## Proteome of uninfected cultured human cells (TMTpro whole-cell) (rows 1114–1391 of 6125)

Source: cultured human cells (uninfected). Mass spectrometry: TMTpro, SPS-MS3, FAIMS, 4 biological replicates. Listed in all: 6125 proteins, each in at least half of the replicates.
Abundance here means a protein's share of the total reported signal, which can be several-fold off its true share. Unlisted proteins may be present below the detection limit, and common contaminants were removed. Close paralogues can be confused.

rank,gene name,accession,protein name,abundance (ppm)
1114,SRP54,P61011,Signal recognition particle subunit SRP54,190
1115,RBM17,Q96I25,Splicing factor 45,190
1116,RPRD2,Q5VT52,Regulation of nuclear pre-mRNA domain-containing protein 2,190
1117,REXO4,Q9GZR2,RNA exonuclease 4,190
1118,NUDT9,Q9BW91,"ADP-ribose pyrophosphatase, mitochondrial",190
1119,RNMT,O43148,mRNA cap guanine-N(7) methyltransferase,190
1120,ATRX,P46100,Transcriptional regulator ATRX,190
1121,UCHL5,Q9Y5K5,Ubiquitin carboxyl-terminal hydrolase isozyme L5,190
1122,GOPC,Q9HD26,Golgi-associated PDZ and coiled-coil motif-containing protein,190
1123,RALA,P11233,Ras-related protein Ral-A,190
1124,MRPL28,Q13084,Large ribosomal subunit protein bL28m,190
1125,MRPL41,Q8IXM3,Large ribosomal subunit protein mL41,190
1126,CCDC47,Q96A33,PAT complex subunit CCDC47,190
1127,MACF1,Q9UPN3,"Microtubule-actin cross-linking factor 1, isoforms 1/2/3/4/5",190
1128,NOL10,Q9BSC4,Nucleolar protein 10,190
1129,TARS1,P26639,"Threonine--tRNA ligase 1, cytoplasmic",190
1130,GLYR1,Q49A26,Cytokine-like nuclear factor N-PAC,190
1131,PLOD1,Q02809,"Procollagen-lysine,2-oxoglutarate 5-dioxygenase 1",190
1132,ATP6V1D,Q9Y5K8,V-type proton ATPase subunit D,190
1133,ESYT2,A0FGR8,Extended synaptotagmin-2,190
1134,NDUFS8,O00217,"NADH dehydrogenase [ubiquinone] iron-sulfur protein 8, mitochondrial",190
1135,POLR1G,O15446,DNA-directed RNA polymerase I subunit RPA34,190
1136,CHMP2A,O43633,Charged multivesicular body protein 2a,190
1137,ATP6V1B2,P21281,"V-type proton ATPase subunit B, brain isoform",190
1138,GGH,Q92820,Gamma-glutamyl hydrolase,190
1139,ERP44,Q9BS26,Endoplasmic reticulum resident protein 44,190
1140,BASP1,P80723,Brain acid soluble protein 1,190
1141,STAM,Q92783,Signal transducing adapter molecule 1,190
1142,BAG6,P46379,Large proline-rich protein BAG6,190
1143,INCENP,Q9NQS7,Inner centromere protein,190
1144,DLAT,P10515,"Dihydrolipoyllysine-residue acetyltransferase component of pyruvate dehydrogenase complex, mitochondrial",190
1145,MRPS30,Q9NP92,Large ribosomal subunit protein mL65,190
1146,PAK2,Q13177,Serine/threonine-protein kinase PAK 2,190
1147,ZYX,Q15942,Zyxin,190
1148,PDAP1,Q13442,28 kDa heat- and acid-stable phosphoprotein,190
1149,NSFL1C,Q9UNZ2,NSFL1 cofactor p47,190
1150,ALYREF,E9PB61,Aly/REF export factor,190
1151,UBR5,O95071,E3 ubiquitin-protein ligase UBR5,190
1152,RPA1,P27694,Replication protein A 70 kDa DNA-binding subunit,190
1153,M0QYT0,M0QYT0,RRM domain-containing protein,190
1154,LAMC1,P11047,Laminin subunit gamma-1,190
1155,NOL6,Q9H6R4,Nucleolar protein 6,180
1156,CNDP2,Q96KP4,Cytosolic non-specific dipeptidase,180
1157,KNOP1,Q1ED39,Lysine-rich nucleolar protein 1,180
1158,TRIM24,O15164,Transcription intermediary factor 1-alpha,180
1159,UBE2I,P63279,SUMO-conjugating enzyme UBC9,180
1160,PYGL,P06737,"Glycogen phosphorylase, liver form",180
1161,USP14,P54578,Ubiquitin carboxyl-terminal hydrolase 14,180
1162,UBA6,A0AVT1,Ubiquitin-like modifier-activating enzyme 6,180
1163,SLC25A3,Q00325,Solute carrier family 25 member 3,180
1164,MEPCE,Q7L2J0,7SK snRNA methylphosphate capping enzyme,180
1165,KIF22,Q14807,Kinesin-like protein KIF22,180
1166,MRPL50,Q8N5N7,Large ribosomal subunit protein mL50,180
1167,DNAJC19,Q96DA6,Mitochondrial import inner membrane translocase subunit TIM14,180
1168,PGLS,O95336,6-phosphogluconolactonase,180
1169,VAPB,O95292,Vesicle-associated membrane protein-associated protein B/C,180
1170,NCBP3,Q53F19,Nuclear cap-binding protein subunit 3,180
1171,DNAJA2,O60884,DnaJ homolog subfamily A member 2,180
1172,PPP1CA,P62136,Serine/threonine-protein phosphatase PP1-alpha catalytic subunit,180
1173,CEBPZ,Q03701,CCAAT/enhancer-binding protein zeta,180
1174,HNRNPH2,P55795,Heterogeneous nuclear ribonucleoprotein H2,180
1175,DNM2,P50570,Dynamin-2,180
1176,RPL7L1,Q6DKI1,Ribosomal protein uL30-like,180
1177,NMT1,P30419,Glycylpeptide N-tetradecanoyltransferase 1,180
1178,CAT,P04040,Catalase,180
1179,CPSF1,Q10570,Cleavage and polyadenylation specificity factor subunit 1,180
1180,LMAN2,Q12907,Vesicular integral-membrane protein VIP36,180
1181,CAPZA1,P52907,F-actin-capping protein subunit alpha-1,180
1182,PHF6,Q8IWS0,PHD finger protein 6,180
1183,POLDIP2,Q9Y2S7,Polymerase delta-interacting protein 2,180
1184,SLC25A13,Q9UJS0,"Electrogenic aspartate/glutamate antiporter SLC25A13, mitochondrial",180
1185,RNF20,Q5VTR2,E3 ubiquitin-protein ligase BRE1A,180
1186,BUB3,O43684,Mitotic checkpoint protein BUB3,180
1187,CTR9,Q6PD62,RNA polymerase-associated protein CTR9 homolog,180
1188,NSD3,Q9BZ95,Histone-lysine N-methyltransferase NSD3,180
1189,NDUFB9,Q9Y6M9,NADH dehydrogenase [ubiquinone] 1 beta subcomplex subunit 9,180
1190,COL1A1,P02452,Collagen alpha-1(I) chain,180
1191,DHX36,Q9H2U1,ATP-dependent DNA/RNA helicase DHX36,180
1192,DNAJB11,Q9UBS4,DnaJ homolog subfamily B member 11,180
1193,HEXIM1,O94992,Protein HEXIM1,180
1194,PPP5C,P53041,Serine/threonine-protein phosphatase 5,180
1195,ILVBL,A1L0T0,2-hydroxyacyl-CoA lyase 2,180
1196,TOPBP1,Q92547,DNA topoisomerase 2-binding protein 1,180
1197,WDR12,Q9GZL7,Ribosome biogenesis protein WDR12,180
1198,PYM1,Q9BRP8,Partner of Y14 and mago,180
1199,NEDD8,F8VSA6,NEDD8 ubiquitin like modifier,180
1200,RAD21,O60216,Double-strand-break repair protein rad21 homolog,180
1201,THOP1,P52888,Thimet oligopeptidase,180
1202,GRB2,P62993,Growth factor receptor-bound protein 2,170
1203,ISCU,Q9H1K1,Iron-sulfur cluster assembly enzyme ISCU,170
1204,NUP50,Q9UKX7,Nuclear pore complex protein Nup50,170
1205,LIG1,P18858,DNA ligase 1,170
1206,ZCCHC8,Q6NZY4,Zinc finger CCHC domain-containing protein 8,170
1207,ATAD1,Q8NBU5,Outer mitochondrial transmembrane helix translocase,170
1208,AAAS,Q9NRG9,Aladin,170
1209,CPSF7,Q8N684,Cleavage and polyadenylation specificity factor subunit 7,170
1210,EHMT1,Q9H9B1,Histone-lysine N-methyltransferase EHMT1,170
1211,SAP18,O00422,Histone deacetylase complex subunit SAP18,170
1212,ACTC1/ACTA1,P68032,"Actin, alpha cardiac muscle 1",170
1213,TFB2M,Q9H5Q4,"Dimethyladenosine transferase 2, mitochondrial",170
1214,NUP155,O75694,Nuclear pore complex protein Nup155,170
1215,TUBA1B,P68363,Tubulin alpha-1B chain,170
1216,ARPC2,O15144,Actin-related protein 2/3 complex subunit 2,170
1217,GLOD4,Q9HC38,Glyoxalase domain-containing protein 4,170
1218,KMT2A,Q03164,Histone-lysine N-methyltransferase 2A,170
1219,COL12A1,Q99715,Collagen alpha-1(XII) chain,170
1220,MRPL3,P09001,Large ribosomal subunit protein uL3m,170
1221,EIF3H,O15372,Eukaryotic translation initiation factor 3 subunit H,170
1222,PDE3A,Q14432,"cGMP-inhibited 3',5'-cyclic phosphodiesterase 3A",170
1223,UGP2,Q16851,UTP--glucose-1-phosphate uridylyltransferase,170
1224,RNPEP,Q9H4A4,Aminopeptidase B,170
1225,PCNP,Q8WW12,PEST proteolytic signal-containing nuclear protein,170
1226,GPX4,P36969,Phospholipid hydroperoxide glutathione peroxidase GPX4,170
1227,PPP1R18,Q6NYC8,Phostensin,170
1228,NOP10,Q9NPE3,H/ACA ribonucleoprotein complex subunit 3,170
1229,SRSF5,Q13243,Serine/arginine-rich splicing factor 5,170
1230,CAVIN1,Q6NZI2,Caveolae-associated protein 1,170
1231,ZC3H11A,O75152,Zinc finger CCCH domain-containing protein 11A,170
1232,MAT2B,Q9NZL9,Methionine adenosyltransferase 2 subunit beta,170
1233,MIX23,Q4VC31,Protein MIX23,170
1234,CYP51A1,Q16850,Lanosterol 14-alpha demethylase,170
1235,AGK,Q53H12,"Acylglycerol kinase, mitochondrial",170
1236,ZFC3H1,O60293,Zinc finger C3H1 domain-containing protein,170
1237,PSAT1,Q9Y617,Phosphoserine aminotransferase,170
1238,PQBP1,O60828,Polyglutamine-binding protein 1,170
1239,SRP68,Q9UHB9,Signal recognition particle subunit SRP68,170
1240,PFDN5,Q99471,Prefoldin subunit 5,170
1241,SUZ12,Q15022,Polycomb protein SUZ12,170
1242,ARCN1,P48444,Coatomer subunit delta,170
1243,CBR1,P16152,Carbonyl reductase [NADPH] 1,170
1244,AKAP1,Q92667,"A-kinase anchor protein 1, mitochondrial",170
1245,EMC7,Q9NPA0,Endoplasmic reticulum membrane protein complex subunit 7,170
1246,BYSL,Q13895,Bystin,170
1247,PSMD5,Q16401,26S proteasome non-ATPase regulatory subunit 5,170
1248,POGZ,Q7Z3K3,Pogo transposable element with ZNF domain,170
1249,ATG2B,Q96BY7,Autophagy-related protein 2 homolog B,170
1250,WTAP,Q15007,Pre-mRNA-splicing regulator WTAP,170
1251,PSMD12,O00232,26S proteasome non-ATPase regulatory subunit 12,170
1252,PNP,P00491,Purine nucleoside phosphorylase,170
1253,ZC3H13,Q5T200,Zinc finger CCCH domain-containing protein 13,170
1254,STRBP,Q96SI9,Spermatid perinuclear RNA-binding protein,170
1255,CDK5RAP3,Q96JB5,CDK5 regulatory subunit-associated protein 3,170
1256,LARP7,Q4G0J3,La-related protein 7,170
1257,TMOD3,Q9NYL9,Tropomodulin-3,170
1258,SYNE2,Q8WXH0,Nesprin-2,170
1259,PDCD6,O75340,Programmed cell death protein 6,170
1260,ISG20L2,Q9H9L3,Interferon-stimulated 20 kDa exonuclease-like 2,170
1261,CAND1,Q86VP6,Cullin-associated NEDD8-dissociated protein 1,170
1262,PDLIM1,O00151,PDZ and LIM domain protein 1,160
1263,DECR2,Q9NUI1,"Peroxisomal 2,4-dienoyl-CoA reductase [(3E)-enoyl-CoA-producing]",160
1264,TRIP12,Q14669,E3 ubiquitin-protein ligase TRIP12,160
1265,PLCB4,Q15147,"1-phosphatidylinositol 4,5-bisphosphate phosphodiesterase beta-4",160
1266,COPG1,Q9Y678,Coatomer subunit gamma-1,160
1267,CYCS,P99999,Cytochrome c,160
1268,SLK,Q9H2G2,STE20-like serine/threonine-protein kinase,160
1269,NIT2,Q9NQR4,Omega-amidase NIT2,160
1270,VAT1,Q99536,Synaptic vesicle membrane protein VAT-1 homolog,160
1271,MRPS18A,Q9NVS2,Large ribosomal subunit protein mL66,160
1272,EIF3L,Q9Y262,Eukaryotic translation initiation factor 3 subunit L,160
1273,PPFIA1,Q13136,Liprin-alpha-1,160
1274,ESF1,Q9H501,ESF1 homolog,160
1275,IGFBP7,Q16270,Insulin-like growth factor-binding protein 7,160
1276,FKBP8,Q14318,Peptidyl-prolyl cis-trans isomerase FKBP8,160
1277,RPAP3,Q9H6T3,RNA polymerase II-associated protein 3,160
1278,CSTF1,Q05048,Cleavage stimulation factor subunit 1,160
1279,RMDN1,Q96DB5,Regulator of microtubule dynamics protein 1,160
1280,MFAP1,P55081,Microfibrillar-associated protein 1,160
1281,AP1B1,Q10567,AP-1 complex subunit beta-1,160
1282,RBBP4,Q09028,Histone-binding protein RBBP4,160
1283,NIFK,Q9BYG3,MKI67 FHA domain-interacting nucleolar phosphoprotein,160
1284,API5,Q9BZZ5,Apoptosis inhibitor 5,160
1285,MAGOHB,Q96A72,Protein mago nashi homolog 2,160
1286,COX5A,P20674,"Cytochrome c oxidase subunit 5A, mitochondrial",160
1287,EXOSC7,Q15024,Exosome complex component RRP42,160
1288,PPAN,Q9NQ55,Suppressor of SWI4 1 homolog,160
1289,PEPD,P12955,Xaa-Pro dipeptidase,160
1290,LSG1,Q9H089,Large subunit GTPase 1 homolog,160
1291,MRPL15,Q9P015,Large ribosomal subunit protein uL15m,160
1292,SPIN1,Q9Y657,Spindlin-1,160
1293,PALLD,Q8WX93,Palladin,160
1294,MRPL21,Q7Z2W9,Large ribosomal subunit protein bL21m,160
1295,SACM1L,Q9NTJ5,Phosphatidylinositol-3-phosphatase SAC1,160
1296,NAA10,P41227,N-alpha-acetyltransferase 10,160
1297,DHX29,Q7Z478,ATP-dependent RNA helicase DHX29,160
1298,RAD23B,P54727,UV excision repair protein RAD23 homolog B,160
1299,WDR43,Q15061,WD repeat-containing protein 43,160
1300,PTCD3,Q96EY7,Small ribosomal subunit protein mS39,160
1301,FDXR,P22570,"NADPH:adrenodoxin oxidoreductase, mitochondrial",160
1302,ISCA1,Q9BUE6,"Iron-sulfur cluster assembly 1 homolog, mitochondrial",160
1303,SNRPC,P09234,U1 small nuclear ribonucleoprotein C,160
1304,LLPH,Q9BRT6,Protein LLP homolog,160
1305,DDX39B,Q13838,Spliceosome RNA helicase DDX39B,160
1306,TRIM33,Q9UPN9,E3 ubiquitin-protein ligase TRIM33,160
1307,COPE,O14579,Coatomer subunit epsilon,160
1308,ELOC,Q15369,Elongin-C,160
1309,BMS1,Q14692,Ribosome biogenesis protein BMS1 homolog,160
1310,TRNT1,Q96Q11,"CCA tRNA nucleotidyltransferase 1, mitochondrial",160
1311,EDF1,O60869,Endothelial differentiation-related factor 1,160
1312,COPB2,P35606,Coatomer subunit beta',160
1313,GSTK1,Q9Y2Q3,Glutathione S-transferase kappa 1,160
1314,AKAP9,Q99996,A-kinase anchor protein 9,160
1315,AARS2,Q5JTZ9,"Alanine--tRNA ligase, mitochondrial",160
1316,PLRG1,O43660,Pleiotropic regulator 1,160
1317,TPP2,P29144,Tripeptidyl-peptidase 2,160
1318,RPS20,P60866,Small ribosomal subunit protein uS10,160
1319,PTGES3,Q15185,Prostaglandin E synthase 3,160
1320,CIAPIN1,Q6FI81,Anamorsin,160
1321,SRPRB,Q9Y5M8,Signal recognition particle receptor subunit beta,160
1322,NAMPT,P43490,Nicotinamide phosphoribosyltransferase,160
1323,TARS2,Q9BW92,"Threonine--tRNA ligase, mitochondrial",160
1324,ACTR3,P61158,Actin-related protein 3,160
1325,ARFGAP1,Q8N6T3,ADP-ribosylation factor GTPase-activating protein 1,160
1326,NIPBL,Q6KC79,Nipped-B-like protein,160
1327,MESD,Q14696,LRP chaperone MESD,160
1328,NUP85,Q9BW27,Nuclear pore complex protein Nup85,160
1329,IPO7,O95373,Importin-7,160
1330,TMSB10,P63313,Thymosin beta-10,160
1331,MRPS26,Q9BYN8,Small ribosomal subunit protein mS26,150
1332,LRRC47,Q8N1G4,Leucine-rich repeat-containing protein 47,150
1333,BAG2,O95816,BAG family molecular chaperone regulator 2,150
1334,NELFA,Q9H3P2,Negative elongation factor A,150
1335,TOMM6,Q96B49,Mitochondrial import receptor subunit TOM6 homolog,150
1336,MYL12B/MYL12A,O14950,Myosin regulatory light chain 12B,150
1337,CDH2,P19022,Cadherin-2,150
1338,DCTN4,Q9UJW0,Dynactin subunit 4,150
1339,TTC1,Q99614,Tetratricopeptide repeat protein 1,150
1340,DIS3,Q9Y2L1,Exosome complex exonuclease RRP44,150
1341,DNAJA3,Q96EY1,"DnaJ homolog subfamily A member 3, mitochondrial",150
1342,RPL18A,Q02543,Large ribosomal subunit protein eL20,150
1343,TBRG4,Q969Z0,FAST kinase domain-containing protein 4,150
1344,HPDL,Q96IR7,4-hydroxyphenylpyruvate dioxygenase-like protein,150
1345,RCOR3,Q9P2K3,REST corepressor 3,150
1346,RAVER1,Q8IY67,Ribonucleoprotein PTB-binding 1,150
1347,ATXN2,Q99700,Ataxin-2,150
1348,SMARCD1,Q96GM5,SWI/SNF-related matrix-associated actin-dependent regulator of chromatin subfamily D member 1,150
1349,PPIH,O43447,Peptidyl-prolyl cis-trans isomerase H,150
1350,DHX37,Q8IY37,Probable ATP-dependent RNA helicase DHX37,150
1351,RBM6,P78332,RNA-binding protein 6,150
1352,UTRN,P46939,Utrophin,150
1353,PACSIN3,Q9UKS6,Protein kinase C and casein kinase substrate in neurons protein 3,150
1354,MAP7,Q14244,Ensconsin,150
1355,PDIA5,Q14554,Protein disulfide-isomerase A5,150
1356,MPRIP,Q6WCQ1,Myosin phosphatase Rho-interacting protein,150
1357,EIF3F,O00303,Eukaryotic translation initiation factor 3 subunit F,150
1358,DNAJB1,P25685,DnaJ homolog subfamily B member 1,150
1359,MRPL58,Q14197,Large ribosomal subunit protein mL62,150
1360,CTBP1,Q13363,C-terminal-binding protein 1,150
1361,NDUFB7,P17568,NADH dehydrogenase [ubiquinone] 1 beta subcomplex subunit 7,150
1362,PFAS,O15067,Phosphoribosylformylglycinamidine synthase,150
1363,TFAM,Q00059,"Transcription factor A, mitochondrial",150
1364,MRPL22,Q9NWU5,Large ribosomal subunit protein uL22m,150
1365,TRIM25,Q14258,E3 ubiquitin/ISG15 ligase TRIM25,150
1366,LGMN,Q99538,Legumain,150
1367,CTCF,P49711,Transcriptional repressor CTCF,150
1368,TPP1,O14773,Tripeptidyl-peptidase 1,150
1369,CD59,P13987,CD59 glycoprotein,150
1370,TOMM5,Q8N4H5,Mitochondrial import receptor subunit TOM5 homolog,150
1371,NUP35,Q8NFH5,Nucleoporin NUP35,150
1372,REEP5,Q00765,Receptor expression-enhancing protein 5,150
1373,PDXDC1,Q6P996,Pyridoxal-dependent decarboxylase domain-containing protein 1,150
1374,GNL3L,Q9NVN8,Guanine nucleotide-binding protein-like 3-like protein,150
1375,RHOT2,Q8IXI1,Mitochondrial Rho GTPase 2,150
1376,PPP1R9B,Q96SB3,Neurabin-2,150
1377,CNOT1,A5YKK6,CCR4-NOT transcription complex subunit 1,150
1378,PAPSS2,O95340,Bifunctional 3'-phosphoadenosine 5'-phosphosulfate synthase 2,150
1379,MTX2,O75431,Metaxin-2,150
1380,ECH1,Q13011,"Delta(3,5)-Delta(2,4)-dienoyl-CoA isomerase, mitochondrial",150
1381,NRAS,P01111,GTPase NRas,150
1382,CLUH,I3L2B0,Clustered mitochondria protein homolog,150
1383,DAZAP1,Q96EP5,DAZ-associated protein 1,150
1384,SETD2,Q9BYW2,Histone-lysine N-methyltransferase SETD2,150
1385,ASNS,P08243,Asparagine synthetase [glutamine-hydrolyzing],150
1386,PVR,P15151,Poliovirus receptor,150
1387,CD2AP,Q9Y5K6,CD2-associated protein,150
1388,SLC25A1,P53007,"Tricarboxylate transport protein, mitochondrial",150
1389,NDUFA4,O00483,Cytochrome c oxidase subunit NDUFA4,150
1390,ADGRE5,P48960,Adhesion G protein-coupled receptor E5,150
1391,PPIE,Q9UNP9,Peptidyl-prolyl cis-trans isomerase E,150